Title: Endonuclease/exonuclease/phosphatase family domain-containing protein 1 (Eepd1) in Rattus norvegicus

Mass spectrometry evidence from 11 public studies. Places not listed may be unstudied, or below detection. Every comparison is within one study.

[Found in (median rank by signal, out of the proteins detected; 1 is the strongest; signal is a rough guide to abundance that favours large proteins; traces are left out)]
- heart ventricle: rank 310 of 2100 (1 study)
- left ventricle: rank 2400 of 5400 (1 study)
- heart: rank 3000 of 6500 (2 studies, 2800 to 3200)
- right ventricle: rank 2800 of 5300 (1 study)
- right atrium: rank 3000 of 5700 (1 study)
- hippocampus: rank 3500 of 7300 (2 studies, 2700 to 4300)
- INS-1E cells: rank 4200 of 10000 (1 study)
- left atrium: rank 3200 of 5600 (1 study)
- submandibular gland: rank 3100 of 4700 (1 study)
- liver: rank 3600 of 5300 (2 studies, 2300 to 5000)

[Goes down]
- thapsigargin 200 nM (24 h) vs untreated — rat INS-1E insulinoma cells — 1.7× (n=2)
- palmitate 0.4 mM (24 h) vs untreated — rat INS-1E insulinoma cells — 1.4× (n=2)
- Tbx18 transduction vs GFP transduction — neonatal rat ventricular myocytes in culture — 1.5× (n=5)

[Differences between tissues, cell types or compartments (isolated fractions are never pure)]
- nucleus vs total lysate — Rattus norvegicus INS-1E cells — 1.8× higher (n=3)
- left atrium vs left ventricle — heart tissue of rats — 2× lower (n=3)